**Protein content of crude microsomes from human HEK293T cells expressing tagged SEC61B (1 to 253 of 5571)**

Lysate of HEK293T cells carrying a cleavable, epitope-tagged version of SEC61B, a subunit of the Sec61 protein-conducting channel enriched in ER sheets, was taken through differential centrifugation to collect a crude microsomal pellet. This fraction was the input for immunoisolation of SEC61B-positive ER.

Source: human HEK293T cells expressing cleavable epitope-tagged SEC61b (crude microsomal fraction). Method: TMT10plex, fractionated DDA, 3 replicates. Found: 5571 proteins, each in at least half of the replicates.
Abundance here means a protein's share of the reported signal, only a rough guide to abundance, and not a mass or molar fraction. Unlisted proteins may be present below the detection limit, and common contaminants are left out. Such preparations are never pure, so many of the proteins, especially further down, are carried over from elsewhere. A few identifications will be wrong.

NCL (Nucleolin) [P19338]: 39000 ppm, known location: nucleus and nucleolus; RPL6 (Large ribosomal subunit protein eL6) [Q02878]: 22000 ppm, known location: cytoplasm and cytosol; RPL13 (Large ribosomal subunit protein eL13) [P26373]: 14000 ppm, known location: cytoplasm; RPL8 (Large ribosomal subunit protein uL2) [P62917]: 14000 ppm, known location: cytoplasm; RPL3 (Large ribosomal subunit protein uL3) [P39023]: 11000 ppm, known location: nucleus and nucleolus; RPS3A (Small ribosomal subunit protein eS1) [P61247]: 7000 ppm, known location: cytoplasm and nucleus; RBMX (RNA-binding motif protein, X chromosome) [P38159]: 6900 ppm, known location: nucleus; RPLP0 (Large ribosomal subunit protein uL10) [P05388]: 6900 ppm, known location: nucleus and cytoplasm; RPL4 (Large ribosomal subunit protein uL4) [P36578]: 6500 ppm, known location: cytoplasm.
RPL15 (Large ribosomal subunit protein eL15) [P61313]: 6300 ppm, known location: cytoplasm; RPS9 (Small ribosomal subunit protein uS4) [P46781]: 5800 ppm, known location: cytoplasm and nucleus; RPL5 (Large ribosomal subunit protein uL18) [P46777]: 5800 ppm, known location: cytoplasm and nucleus; RBMXL1 (RNA binding motif protein, X-linked-like-1) [Q96E39]: 5700 ppm, known location: nucleus; IGF2BP1 (Insulin-like growth factor 2 mRNA-binding protein 1) [Q9NZI8]: 5200 ppm, known location: nucleus and cytoplasm; NPM1 (Nucleophosmin) [P06748]: 5100 ppm, known location: nucleus and nucleolus; HSPA8 (Heat shock cognate 71 kDa protein) [P11142]: 5000 ppm, known location: cytoplasm and melanosome; RPL35A (Large ribosomal subunit protein eL33) [P18077]: 5000 ppm, known location: cytoplasm; DDX21 (Nucleolar RNA helicase 2) [Q9NR30]: 4900 ppm, known location: nucleus and nucleolus.
HNRNPC (Heterogeneous nuclear ribonucleoproteins C1/C2) [P07910]: 4900 ppm, known location: nucleus; HSPA5 (Endoplasmic reticulum chaperone BiP) [P11021]: 4600 ppm, known location: endoplasmic reticulum and melanosome; RPS8 (Small ribosomal subunit protein eS8) [P62241]: 4300 ppm, known location: cytoplasm and membrane; PDIA3 (Protein disulfide-isomerase A3) [P30101]: 4200 ppm, known location: endoplasmic reticulum and melanosome; HSP90B1 (Endoplasmin) [P14625]: 4100 ppm, known location: endoplasmic reticulum and sarcoplasmic reticulum lumen; RPL7 (Large ribosomal subunit protein uL30) [P18124]: 4000 ppm, known location: cytoplasm; SRSF6 (Serine/arginine-rich splicing factor 6) [Q13247]: 4000 ppm, known location: nucleus; RPL10A (Large ribosomal subunit protein uL1) [P62906]: 3800 ppm, known location: cytoplasm; RPL36A (Large ribosomal subunit protein eL42) [P83881]: 3800 ppm, known location: cytoplasm.
RPL37A (Large ribosomal subunit protein eL43) [P61513]: 3700 ppm, known location: cytoplasm; EEF1A1P5 (Putative elongation factor 1-alpha-like 3) [Q5VTE0]: 3600 ppm, known location: cytoplasm; HNRNPM (Heterogeneous nuclear ribonucleoprotein M) [P52272]: 3600 ppm, known location: nucleus and nucleolus; RPS6 (Small ribosomal subunit protein eS6) [P62753]: 3500 ppm, known location: cytoplasm and nucleus; MYBBP1A (Myb-binding protein 1A) [Q9BQG0]: 3400 ppm, known location: cytoplasm and nucleus; VIM (Vimentin) [P08670]: 3400 ppm, known location: cytoplasm and cytoskeleton; HNRNPAB (Heterogeneous nuclear ribonucleoprotein A/B) [Q99729]: 3300 ppm, known location: nucleus and cytoplasm; RPL19 (Large ribosomal subunit protein eL19) [P84098]: 3300 ppm, known location: cytoplasm; RPL7A (Large ribosomal subunit protein eL8) [P62424]: 3200 ppm, known location: cytoplasm.
RPS2 (Small ribosomal subunit protein uS5) [P15880]: 3200 ppm, known location: cytoplasm and nucleus; KTN1 (Kinectin) [Q86UP2]: 3100 ppm, known location: endoplasmic reticulum; RPL21 (Large ribosomal subunit protein eL21) [P46778]: 3100 ppm, known location: cytoplasm and cytosol; P4HB (Protein disulfide-isomerase) [P07237]: 3100 ppm, known location: endoplasmic reticulum and melanosome; HSPA1A (Heat shock 70 kDa protein 1A) [P0DMV8]: 3100 ppm, known location: cytoplasm and nucleus; RPL26 (Large ribosomal subunit protein uL24) [P61254]: 3100 ppm, known location: cytoplasm; RPL13A (Large ribosomal subunit protein uL13) [P40429]: 3000 ppm, known location: cytoplasm; PDIA4 (Protein disulfide-isomerase A4) [P13667]: 3000 ppm, known location: endoplasmic reticulum and melanosome; SRSF1 (Serine/arginine-rich splicing factor 1) [Q07955]: 2900 ppm, known location: cytoplasm and nucleus.
HNRNPU (Heterogeneous nuclear ribonucleoprotein U) [Q00839]: 2900 ppm, known location: nucleus and chromosome; RPS14 (Small ribosomal subunit protein uS11) [P62263]: 2800 ppm, known location: cytoplasm and nucleus; RPL27 (Large ribosomal subunit protein eL27) [P61353]: 2800 ppm, known location: cytoplasm and cytosol; RPL28 (Large ribosomal subunit protein eL28) [P46779]: 2700 ppm, known location: cytoplasm; RPL26L1 (Ribosomal protein uL24-like) [Q9UNX3]: 2700 ppm; RPL36AL (Ribosomal protein eL42-like) [Q969Q0]: 2700 ppm, known location: cytoplasm; RPL12 (Large ribosomal subunit protein uL11) [P30050]: 2700 ppm, known location: cytoplasm; RPS16 (Small ribosomal subunit protein uS9) [P62249]: 2700 ppm, known location: cytoplasm and nucleus; HSPA2 (Heat shock-related 70 kDa protein 2) [P54652]: 2600 ppm, known location: cytoplasm and cytoskeleton.
TPI1 (Triosephosphate isomerase) [P60174]: 2600 ppm, known location: cytoplasm; ACTBL2 (Beta-actin-like protein 2) [Q562R1]: 2600 ppm, known location: cytoplasm and cytoskeleton; PPIB (Peptidyl-prolyl cis-trans isomerase B) [P23284]: 2500 ppm, known location: virion and endoplasmic reticulum; RPL31 (Large ribosomal subunit protein eL31) [P62899]: 2500 ppm, known location: cytoplasm; ENO1 (Alpha-enolase) [P06733]: 2500 ppm, known location: cytoplasm and cell membrane; RPL23A (Large ribosomal subunit protein uL23) [P62750]: 2500 ppm, known location: cytoplasm and nucleus; THRAP3 (Thyroid hormone receptor-associated protein 3) [Q9Y2W1]: 2500 ppm, known location: nucleus and nucleoplasm; HSPA1L (Heat shock 70 kDa protein 1-like) [P34931]: 2400 ppm; CCT8 (T-complex protein 1 subunit theta) [P50990]: 2400 ppm, known location: cytoplasm and cytoskeleton.
HNRNPA2B1 (Heterogeneous nuclear ribonucleoproteins A2/B1) [P22626]: 2300 ppm, known location: nucleus and nucleoplasm; RPL17 (Large ribosomal subunit protein uL22) [P18621]: 2300 ppm, known location: cytoplasm; RPS4X (Small ribosomal subunit protein eS4, X isoform) [P62701]: 2200 ppm, known location: cytoplasm and nucleus; TUBB (Tubulin beta chain) [P07437]: 2200 ppm, known location: cytoplasm and cytoskeleton; CALR (Calreticulin) [P27797]: 2200 ppm, known location: endoplasmic reticulum and cytoplasm; HNRNPA1 (Heterogeneous nuclear ribonucleoprotein A1) [P09651]: 2200 ppm, known location: nucleus and cytoplasm; CANX (Calnexin) [P27824]: 2200 ppm, known location: endoplasmic reticulum and mitochondrion; ALDOA (Fructose-bisphosphate aldolase A) [P04075]: 2200 ppm, known location: cytoplasm and myofibril; RPN1 (Dolichyl-diphosphooligosaccharide--protein glycosyltransferase subunit 1) [P04843]: 2200 ppm, known location: endoplasmic reticulum and melanosome.
RPL35 (Large ribosomal subunit protein uL29) [P42766]: 2200 ppm, known location: cytoplasm; RPS7 (Small ribosomal subunit protein eS7) [P62081]: 2200 ppm, known location: cytoplasm and cytoskeleton; RPS18 (Small ribosomal subunit protein uS13) [P62269]: 2200 ppm, known location: cytoplasm; ATP1A1 (Sodium/potassium-transporting ATPase subunit alpha-1) [P05023]: 2100 ppm, known location: cell membrane and basolateral cell membrane; TUBB4B (Tubulin beta-4B chain) [P68371]: 2100 ppm, known location: cytoplasm and cytoskeleton; HSP90AB1 (Heat shock protein HSP 90-beta) [P08238]: 2100 ppm, known location: cytoplasm and melanosome; RPL18 (Large ribosomal subunit protein eL18) [Q07020]: 2100 ppm, known location: cytoplasm and cytosol; ILF3 (Interleukin enhancer-binding factor 3) [Q12906]: 2000 ppm, known location: nucleus and nucleolus; TUBA1C (Tubulin alpha-1C chain) [Q9BQE3]: 2000 ppm, known location: cytoplasm and cytoskeleton.
RPL34 (Large ribosomal subunit protein eL34) [P49207]: 2000 ppm, known location: cytoplasm and cytosol; TUBA1B (Tubulin alpha-1B chain) [P68363]: 2000 ppm, known location: cytoplasm and cytoskeleton; HSPA6 (Heat shock 70 kDa protein 6) [P17066]: 2000 ppm; TUBB2B (Tubulin beta-2B chain) [Q9BVA1]: 2000 ppm, known location: cytoplasm and cytoskeleton; TUBB2A (Tubulin beta-2A chain) [Q13885]: 2000 ppm, known location: cytoplasm and cytoskeleton; CCT7 (T-complex protein 1 subunit eta) [Q99832]: 1900 ppm, known location: cytoplasm; HSP90AA1 (Heat shock protein HSP 90-alpha) [P07900]: 1900 ppm, known location: nucleus and cytoplasm; DHX9 (ATP-dependent RNA helicase A) [Q08211]: 1900 ppm, known location: nucleus and nucleoplasm; TUBA4A (Tubulin alpha-4A chain) [P68366]: 1900 ppm, known location: cytoplasm and cytoskeleton.
RPL14 (Large ribosomal subunit protein eL14) [P50914]: 1900 ppm, known location: cytoplasm; PABPC4 (Polyadenylate-binding protein 4) [Q13310]: 1800 ppm, known location: cytoplasm; EEF2 (Elongation factor 2) [P13639]: 1800 ppm, known location: cytoplasm and nucleus; RPL37 (Large ribosomal subunit protein eL37) [P61927]: 1800 ppm, known location: cytoplasm; PRPF8 (Pre-mRNA-processing-splicing factor 8) [Q6P2Q9]: 1800 ppm, known location: nucleus; RRBP1 (Ribosome-binding protein 1) [Q9P2E9]: 1700 ppm, known location: endoplasmic reticulum; DDX3X (ATP-dependent RNA helicase DDX3X) [O00571]: 1700 ppm, known location: cell membrane and nucleus; SRSF4 (Serine/arginine-rich splicing factor 4) [Q08170]: 1700 ppm, known location: nucleus; SNRNP200 (U5 small nuclear ribonucleoprotein 200 kDa helicase) [O75643]: 1700 ppm, known location: nucleus.
HYOU1 (Hypoxia up-regulated protein 1) [Q9Y4L1]: 1700 ppm, known location: endoplasmic reticulum; MATR3 (Matrin-3) [P43243]: 1700 ppm, known location: nucleus; NOP2 (28S rRNA (cytosine(4447)-C(5))-methyltransferase) [P46087]: 1600 ppm, known location: nucleus and nucleolus; UPF1 (Regulator of nonsense transcripts 1) [Q92900]: 1600 ppm, known location: cytoplasm and p-body; SF3B2 (Splicing factor 3B subunit 2) [Q13435]: 1600 ppm, known location: nucleus; HNRNPK (Heterogeneous nuclear ribonucleoprotein K) [P61978]: 1600 ppm, known location: cytoplasm and nucleus; RPS23 (Small ribosomal subunit protein uS12) [P62266]: 1600 ppm, known location: cytoplasm and cytosol; RPS3 (Small ribosomal subunit protein uS3) [P23396]: 1500 ppm, known location: cytoplasm and nucleus; EIF4A3 (Eukaryotic initiation factor 4A-III) [P38919]: 1500 ppm, known location: nucleus and cytoplasm.
PABPC1 (Polyadenylate-binding protein 1) [P11940]: 1500 ppm, known location: cytoplasm and stress granule; IARS1 (Isoleucine--tRNA ligase, cytoplasmic) [P41252]: 1500 ppm, known location: cytoplasm and cytosol; RPL18A (Large ribosomal subunit protein eL20) [Q02543]: 1500 ppm, known location: cytoplasm; RAB1B (Ras-related protein Rab-1B) [Q9H0U4]: 1500 ppm, known location: cytoplasm and membrane; RAB1A (Ras-related protein Rab-1A) [P62820]: 1500 ppm, known location: Golgi and endoplasmic reticulum; IMPDH2 (Inosine-5'-monophosphate dehydrogenase 2) [P12268]: 1500 ppm, known location: cytoplasm and nucleus; DYNC1H1 (Cytoplasmic dynein 1 heavy chain 1) [Q14204]: 1500 ppm, known location: cytoplasm and cytoskeleton; RPL11 (Large ribosomal subunit protein uL5) [P62913]: 1400 ppm, known location: nucleus and nucleolus; PCM1 (Pericentriolar material 1 protein) [Q15154]: 1400 ppm, known location: cytoplasm and cytoskeleton.
PRKCSH (Glucosidase 2 subunit beta) [P14314]: 1400 ppm, known location: endoplasmic reticulum; RBM28 (RNA-binding protein 28) [Q9NW13]: 1400 ppm, known location: nucleus and nucleolus; PRDX1 (Peroxiredoxin-1) [Q06830]: 1400 ppm, known location: cytoplasm and melanosome; RAB8A (Ras-related protein Rab-8A) [P61006]: 1400 ppm, known location: cell membrane and Golgi; EPRS1 (Bifunctional glutamate/proline--tRNA ligase) [P07814]: 1400 ppm, known location: cytoplasm and cytosol; PSMD2 (26S proteasome non-ATPase regulatory subunit 2) [Q13200]: 1400 ppm; LARP1 (La-related protein 1) [Q6PKG0]: 1400 ppm, known location: cytoplasm and cytoplasmic granule; MYH9 (Myosin-9) [P35579]: 1400 ppm, known location: cytoplasm and cytoskeleton; PABPN1 (Polyadenylate-binding protein 2) [Q86U42]: 1400 ppm, known location: nucleus and cytoplasm.
SF3B3 (Splicing factor 3B subunit 3) [Q15393]: 1300 ppm, known location: nucleus; BCLAF1 (Bcl-2-associated transcription factor 1) [Q9NYF8]: 1300 ppm, known location: cytoplasm and nucleus; TFRC (Transferrin receptor protein 1) [P02786]: 1300 ppm, known location: cell membrane and melanosome; SRSF3 (Serine/arginine-rich splicing factor 3) [P84103]: 1300 ppm, known location: nucleus and cytoplasm; EEF1G (Elongation factor 1-gamma) [P26641]: 1300 ppm; GANAB (Neutral alpha-glucosidase AB) [Q14697]: 1300 ppm, known location: endoplasmic reticulum and Golgi; SF3B1 (Splicing factor 3B subunit 1) [O75533]: 1300 ppm, known location: nucleus; RAB8B (Ras-related protein Rab-8B) [Q92930]: 1300 ppm, known location: cell membrane and cytoplasmic vesicle; RPS11 (Small ribosomal subunit protein uS17) [P62280]: 1300 ppm, known location: cytoplasm and nucleus.
PRKDC (DNA-dependent protein kinase catalytic subunit) [P78527]: 1300 ppm, known location: nucleus and nucleolus; EEF1B2 (Elongation factor 1-beta) [P24534]: 1300 ppm; CLTC (Clathrin heavy chain 1) [Q00610]: 1200 ppm, known location: cytoplasmic vesicle membrane and membrane; RPL24 (Large ribosomal subunit protein eL24) [P83731]: 1200 ppm, known location: cytoplasm; H1-4 (Histone H1.4) [P10412]: 1200 ppm, known location: nucleus and chromosome; RBM34 (RNA-binding protein 34) [P42696]: 1200 ppm, known location: nucleus and nucleolus; IGF2R (Cation-independent mannose-6-phosphate receptor) [P11717]: 1200 ppm, known location: Golgi and endosome membrane; GAPDH (Glyceraldehyde-3-phosphate dehydrogenase) [P04406]: 1200 ppm, known location: cytoplasm and cytosol; RSL1D1 (Ribosomal L1 domain-containing protein 1) [O76021]: 1200 ppm, known location: nucleus and nucleolus.
RPL23 (Large ribosomal subunit protein uL14) [P62829]: 1200 ppm, known location: cytoplasm; HNRNPCL1 (Heterogeneous nuclear ribonucleoprotein C-like 1) [O60812]: 1200 ppm, known location: nucleus; BAZ1B (Tyrosine-protein kinase BAZ1B) [Q9UIG0]: 1200 ppm, known location: nucleus; ISY1 (Pre-mRNA-splicing factor ISY1 homolog) [Q9ULR0]: 1100 ppm, known location: nucleus; EEF1D (Elongation factor 1-delta) [P29692]: 1100 ppm, known location: nucleus; IGF2BP3 (Insulin-like growth factor 2 mRNA-binding protein 3) [O00425]: 1100 ppm, known location: nucleus and cytoplasm; EEF1A2 (Elongation factor 1-alpha 2) [Q05639]: 1100 ppm, known location: endoplasmic reticulum; CCT5 (T-complex protein 1 subunit epsilon) [P48643]: 1100 ppm, known location: cytoplasm and cytoskeleton; H1-2 (Histone H1.2) [P16403]: 1100 ppm, known location: nucleus and chromosome.
CCT2 (T-complex protein 1 subunit beta) [P78371]: 1100 ppm, known location: cytoplasm; RPS13 (Small ribosomal subunit protein uS15) [P62277]: 1100 ppm, known location: cytoplasm and nucleus; SRSF9 (Serine/arginine-rich splicing factor 9) [Q13242]: 1100 ppm, known location: nucleus; PRDX2 (Peroxiredoxin-2) [P32119]: 1100 ppm, known location: cytoplasm; RARS1 (Arginine--tRNA ligase, cytoplasmic) [P54136]: 1100 ppm, known location: cytoplasm and cytosol; YWHAE (14-3-3 protein epsilon) [P62258]: 1100 ppm, known location: nucleus and cytoplasm; RCN1 (Reticulocalbin-1) [Q15293]: 1100 ppm, known location: endoplasmic reticulum; PSMD1 (26S proteasome non-ATPase regulatory subunit 1) [Q99460]: 1100 ppm; YBX1 (Y-box-binding protein 1) [P67809]: 1000 ppm, known location: cytoplasm and nucleus.
HNRNPA3 (Heterogeneous nuclear ribonucleoprotein A3) [P51991]: 1000 ppm, known location: nucleus; EZR (Ezrin) [P15311]: 1000 ppm, known location: apical cell membrane and cell projection; DARS1 (Aspartate--tRNA ligase, cytoplasmic) [P14868]: 1000 ppm, known location: cytoplasm and cytosol; RPL30 (Large ribosomal subunit protein eL30) [P62888]: 1000 ppm, known location: cytoplasm; EIF4A1 (Eukaryotic initiation factor 4A-I) [P60842]: 1000 ppm, known location: cytoplasm and perinuclear region; EIF3A (Eukaryotic translation initiation factor 3 subunit A) [Q14152]: 980 ppm, known location: cytoplasm; HNRNPA0 (Heterogeneous nuclear ribonucleoprotein A0) [Q13151]: 970 ppm, known location: nucleus; SON (Protein SON) [P18583]: 970 ppm, known location: nucleus; NSF (Vesicle-fusing ATPase) [P46459]: 960 ppm, known location: cytoplasm.
DDX18 (ATP-dependent RNA helicase DDX18) [Q9NVP1]: 960 ppm, known location: nucleus and nucleolus; SRSF5 (Serine/arginine-rich splicing factor 5) [Q13243]: 960 ppm, known location: nucleus; RECQL5 (ATP-dependent DNA helicase Q5) [O94762]: 950 ppm, known location: nucleus and nucleoplasm; HSP90AB3P (Putative heat shock protein HSP 90-beta-3) [Q58FF7]: 950 ppm, known location: cytoplasm; CCT4 (T-complex protein 1 subunit delta) [P50991]: 940 ppm, known location: cytoplasm and melanosome; DDB1 (DNA damage-binding protein 1) [Q16531]: 940 ppm, known location: cytoplasm and nucleus; MAGOH (Protein mago nashi homolog) [P61326]: 940 ppm, known location: nucleus and cytoplasm; HNRNPD (Heterogeneous nuclear ribonucleoprotein D0) [Q14103]: 940 ppm, known location: nucleus and cytoplasm; EBNA1BP2 (Probable rRNA-processing protein EBP2) [Q99848]: 930 ppm, known location: nucleus and nucleolus.
RPS27A (Ubiquitin-ribosomal protein eS31 fusion protein) [P62979]: 920 ppm, known location: cytoplasm and nucleus; PES1 (Pescadillo homolog) [O00541]: 910 ppm, known location: nucleus and nucleolus; NKRF (NF-kappa-B-repressing factor) [O15226]: 910 ppm, known location: nucleus and nucleolus; FASN (Fatty acid synthase) [P49327]: 910 ppm, known location: cytoplasm and melanosome; CSE1L (Exportin-2) [P55060]: 900 ppm, known location: cytoplasm and nucleus; CCT3 (T-complex protein 1 subunit gamma) [P49368]: 890 ppm, known location: cytoplasm; HP1BP3 (Heterochromatin protein 1-binding protein 3) [Q5SSJ5]: 890 ppm, known location: nucleus and chromosome; RAB35 (Ras-related protein Rab-35) [Q15286]: 890 ppm, known location: cell membrane and membrane; CYB5R3 (NADH-cytochrome b5 reductase 3) [P00387]: 880 ppm, known location: endoplasmic reticulum and mitochondrion.
SERBP1 (SERPINE1 mRNA-binding protein 1) [Q8NC51]: 880 ppm, known location: cytoplasm and nucleus; LBR (Delta(14)-sterol reductase LBR) [Q14739]: 870 ppm, known location: nucleus and endoplasmic reticulum; TOP1 (DNA topoisomerase 1) [P11387]: 860 ppm, known location: nucleus and nucleolus; RPS15 (Small ribosomal subunit protein uS19) [P62841]: 860 ppm, known location: cytoplasm; TCP1 (T-complex protein 1 subunit alpha) [P17987]: 850 ppm, known location: cytoplasm and cytosol; ZSCAN22 (Zinc finger and SCAN domain-containing protein 22) [P10073]: 850 ppm, known location: nucleus; H1-10 (Histone H1.10) [Q92522]: 850 ppm, known location: nucleus and chromosome; EIF4G1 (Eukaryotic translation initiation factor 4 gamma 1) [Q04637]: 850 ppm, known location: cytoplasm and nucleus; HNRNPDL (Heterogeneous nuclear ribonucleoprotein D-like) [O14979]: 840 ppm, known location: nucleus and cytoplasm.
MOV10 (Helicase MOV-10) [Q9HCE1]: 830 ppm, known location: cytoplasm and p-body; RPL36 (Large ribosomal subunit protein eL36) [Q9Y3U8]: 820 ppm, known location: cytoplasm and cytosol; GPI (Glucose-6-phosphate isomerase) [P06744]: 820 ppm, known location: cytoplasm and secreted; RPS5 (Small ribosomal subunit protein uS7) [P46782]: 820 ppm, known location: cytoplasm and nucleus; NUCB1 (Nucleobindin-1) [Q02818]: 820 ppm, known location: Golgi and cytoplasm; HNRNPR (Heterogeneous nuclear ribonucleoprotein R) [O43390]: 820 ppm, known location: nucleus and microsome; ATP2A2 (Sarcoplasmic/endoplasmic reticulum calcium ATPase 2) [P16615]: 820 ppm, known location: endoplasmic reticulum and sarcoplasmic reticulum membrane; ADAR (Double-stranded RNA-specific adenosine deaminase) [P55265]: 820 ppm, known location: cytoplasm and nucleus; DDX50 (ATP-dependent RNA helicase DDX50) [Q9BQ39]: 810 ppm, known location: nucleus and nucleolus.
PKM (Pyruvate kinase PKM) [P14618]: 810 ppm, known location: cytoplasm and nucleus; GEMIN4 (Gem-associated protein 4) [P57678]: 810 ppm, known location: cytoplasm and nucleus; CDC5L (Cell division cycle 5-like protein) [Q99459]: 800 ppm, known location: nucleus and cytoplasm; ACLY (ATP-citrate synthase) [P53396]: 800 ppm, known location: cytoplasm and cytosol; XRCC6 (X-ray repair cross-complementing protein 6) [P12956]: 800 ppm, known location: nucleus and chromosome; NOM1 (Nucleolar MIF4G domain-containing protein 1) [Q5C9Z4]: 800 ppm, known location: nucleus and nucleolus; LUC7L2 (Putative RNA-binding protein Luc7-like 2) [Q9Y383]: 800 ppm, known location: nucleus and nucleoplasm; MYH10 (Myosin-10) [P35580]: 790 ppm, known location: cell projection and lamellipodium; ILF2 (Interleukin enhancer-binding factor 2) [Q12905]: 790 ppm, known location: nucleus and nucleolus.
RPL9 (Large ribosomal subunit protein uL6) [P32969]: 790 ppm, known location: cytoplasm; TPR (Nucleoprotein TPR) [P12270]: 780 ppm, known location: nucleus and nuclear pore complex; REEP5_bait: 780 ppm; PPIA (Peptidyl-prolyl cis-trans isomerase A) [P62937]: 780 ppm, known location: cytoplasm and secreted; GOLGB1 (Golgin subfamily B member 1) [Q14789]: 780 ppm, known location: Golgi; EPB41L2 (Band 4.1-like protein 2) [O43491]: 770 ppm, known location: cytoplasm and cytoskeleton; HMGB1 (High mobility group protein B1) [P09429]: 770 ppm, known location: nucleus and chromosome; PARP1 (Poly [ADP-ribose] polymerase 1) [P09874]: 770 ppm, known location: chromosome and nucleus; PDIA6 (Protein disulfide-isomerase A6) [Q15084]: 770 ppm, known location: endoplasmic reticulum and cell membrane.
UBA1 (Ubiquitin-like modifier-activating enzyme 1) [P22314]: 760 ppm, known location: cytoplasm and mitochondrion; SUPT16H (FACT complex subunit SPT16) [Q9Y5B9]: 760 ppm, known location: nucleus and chromosome; TRA2A (Transformer-2 protein homolog alpha) [Q13595]: 760 ppm, known location: nucleus; NAT10 (RNA cytidine acetyltransferase) [Q9H0A0]: 760 ppm, known location: nucleus and nucleolus; STIP1 (Stress-induced-phosphoprotein 1) [P31948]: 760 ppm, known location: cytoplasm and nucleus; IGF2BP2 (Insulin-like growth factor 2 mRNA-binding protein 2) [Q9Y6M1]: 750 ppm, known location: nucleus and cytoplasm; ITPR2 (Inositol 1,4,5-trisphosphate-gated calcium channel ITPR2) [Q14571]: 750 ppm, known location: endoplasmic reticulum and cytoplasmic vesicle; EDC4 (Enhancer of mRNA-decapping protein 4) [Q6P2E9]: 750 ppm, known location: cytoplasm and p-body; QARS1 (Glutamine--tRNA ligase) [P47897]: 750 ppm, known location: cytoplasm and cytosol.
DDX5 (Probable ATP-dependent RNA helicase DDX5) [P17844]: 740 ppm, known location: nucleus and nucleolus; SYNCRIP (Heterogeneous nuclear ribonucleoprotein Q) [O60506]: 730 ppm, known location: cytoplasm and microsome; KARS1 (Lysine--tRNA ligase) [Q15046]: 730 ppm, known location: cytoplasm and cytosol; RPN2 (Dolichyl-diphosphooligosaccharide--protein glycosyltransferase subunit 2) [P04844]: 730 ppm, known location: endoplasmic reticulum; H1-3 (Histone H1.3) [P16402]: 720 ppm, known location: nucleus and chromosome; NOC3L (Nucleolar complex protein 3 homolog) [Q8WTT2]: 720 ppm, known location: nucleus and nucleolus; HSPA9 (Stress-70 protein, mitochondrial) [P38646]: 720 ppm, known location: mitochondrion and nucleus; SEC22B (Vesicle-trafficking protein SEC22b) [O75396]: 720 ppm, known location: endoplasmic reticulum and Golgi; NOMO3 (BOS complex subunit NOMO3) [P69849]: 720 ppm, known location: endoplasmic reticulum.
RAB10 (Ras-related protein Rab-10) [P61026]: 720 ppm, known location: cytoplasmic vesicle membrane and Golgi; NOP56 (Nucleolar protein 56) [O00567]: 720 ppm, known location: nucleus and nucleolus; RPS26 (Small ribosomal subunit protein eS26) [P62854]: 720 ppm, known location: cytoplasm and cytosol; TKT (Transketolase) [P29401]: 710 ppm; PDCD11 (Protein RRP5 homolog) [Q14690]: 710 ppm, known location: nucleus and nucleolus; NOP14 (Nucleolar protein 14) [P78316]: 700 ppm, known location: nucleus and nucleolus; NOMO1 (BOS complex subunit NOMO1) [Q15155]: 700 ppm, known location: endoplasmic reticulum; GNL3 (Guanine nucleotide-binding protein-like 3) [Q9BVP2]: 690 ppm, known location: nucleus and nucleolus; TMX1 (Thioredoxin-related transmembrane protein 1) [Q9H3N1]: 690 ppm, known location: endoplasmic reticulum and mitochondrion.
GTPBP4 (GTP-binding protein 4) [Q9BZE4]: 690 ppm, known location: nucleus and nucleolus.

Ribosomal proteins of both subunits dominate, together with ER chaperones such as BiP, endoplasmin and PDIA3, fitting ribosome-studded rough ER. Nucleolin, DDX21, MYBBP1A, nucleophosmin and splicing factors are also abundant, showing that this crude fraction contains nuclear and nucleolar material.